## A0A287T4Z0 (Uncharacterized protein) in Hordeum vulgare

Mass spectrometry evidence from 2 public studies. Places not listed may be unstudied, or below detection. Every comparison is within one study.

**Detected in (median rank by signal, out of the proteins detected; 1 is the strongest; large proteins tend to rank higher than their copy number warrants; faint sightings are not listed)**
* shoot	no. 460 of 1800 (1 study)
* root	no. 530 of 1900 (1 study)
* root tip	no. 1800 of 3900 (1 study)